Title: Universal stress protein PHOS32 (PHOS32), Arabidopsis thaliana

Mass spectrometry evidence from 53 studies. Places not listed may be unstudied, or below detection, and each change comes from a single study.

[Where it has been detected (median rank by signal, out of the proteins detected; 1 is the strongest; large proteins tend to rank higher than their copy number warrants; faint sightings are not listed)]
- embryo [no. 200 of 1900 (1 study)]
- cell suspension culture [no. 470 of 4800 (1 study)]
- seed [no. 740 of 4600 (2 studies, 380 to 1100)]
- cultured cells [no. 750 of 3500 (3 studies, 300 to 770)]
- rosette [no. 670 of 2500 (3 studies, 240 to 2400)]
- root [no. 1200 of 5700 (6 studies, 630 to 2600)]
- seedling [no. 1100 of 4100 (14 studies, middle half 780 to 1500)]
- whole plant [no. 1400 of 4600 (5 studies, 940 to 2600)]
- leaf [no. 1100 of 2900 (10 studies, middle half 920 to 1400)]
- leaf epidermis [no. 1400 of 3700 (1 study)]
- mature pollen [no. 1500 of 3700 (1 study)]
- shoot [no. 1700 of 4400 (5 studies, 1400 to 3100)]
- leaf epidermis (Arabidopsis thaliana with Fusarium graminearum) [no. 1600 of 3600 (1 study)]
- dry seed [no. 1500 of 2800 (1 study)]

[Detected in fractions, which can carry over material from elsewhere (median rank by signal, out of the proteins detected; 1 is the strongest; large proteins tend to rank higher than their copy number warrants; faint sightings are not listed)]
- cell suspension culture, soluble fraction [no. 280 of 6000 (1 study)]
- seed, monosomes [no. 1100 of 6300 (1 study)]
- seed, polysomes [no. 1200 of 5300 (1 study)]

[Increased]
- pNHP1 line vs wild type [leaves of 28-day-old Arabidopsis thaliana plants]: 2.1x (n=3)
- pNHP2 line vs wild type [leaves of 28-day-old Arabidopsis thaliana plants]: 2.2x (n=3)

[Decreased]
- 48 h white light vs 0 h (etiolated) [whole seedlings of Arabidopsis thaliana Col-0 grown 3 days in the dark]: 1.5x (n=3)
- 72 h white light vs 0 h (etiolated) [whole seedlings of Arabidopsis thaliana Col-0 grown 3 days in the dark]: 1.9x (n=3)
- 96 h white light vs 0 h (etiolated) [whole seedlings of Arabidopsis thaliana Col-0 grown 3 days in the dark]: 1.9x (n=3)

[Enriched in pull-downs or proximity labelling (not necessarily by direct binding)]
- GFP-FREE1 pull-down vs GFP alone [anti-GFP pull-downs from Arabidopsis thaliana seedlings]: quantified only in GFP-FREE1 (n=3)
- PNET1-TurboID pull-down vs wild type [streptavidin pull-downs of biotinylated proteins from 4-day-old Arabidopsis thaliana seedlings]: quantified only in PNET1-TurboID (n=2)
- TurboID-ROP6 pull-down vs TurboID-YFP alone, both mock-treated [streptavidin pull-downs from 7-day-old Arabidopsis thaliana seedlings expressing TurboID-Venus-ROP6 vs streptavidin pull-downs from 7-day-old Arabidopsis thaliana seedlings expressing TurboID-YFP]: quantified only in ROP6 mock (n=3)
- TurboID-ROP6 pull-down vs TurboID-YFP alone, both IAA-treated [streptavidin pull-downs from 7-day-old Arabidopsis thaliana seedlings expressing TurboID-Venus-ROP6 vs streptavidin pull-downs from 7-day-old Arabidopsis thaliana seedlings expressing TurboID-YFP]: 4.2x (n=3)

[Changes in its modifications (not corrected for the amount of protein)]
- S219 phosphorylation (Q8VYN9): phosphate vs phosphate-starved [Arabidopsis thaliana suspension cell cultures]: 22x higher (n=4)
- S30 phosphorylation (Q8VYN9): phosphate vs phosphate-starved [Arabidopsis thaliana suspension cell cultures]: 21x higher (n=4)
- S30 phosphorylation (Q8VYN9): phosphite vs phosphate-starved [Arabidopsis thaliana suspension cell cultures]: 29x higher (n=3)
- S35 and/or S36 phosphorylation (Q8VYN9): phosphate vs phosphate-starved [Arabidopsis thaliana suspension cell cultures]: 23x higher (n=4)
- T41 phosphorylation (Q8VYN9): phosphite vs phosphate-starved [Arabidopsis thaliana suspension cell cultures]: 53x higher (n=3)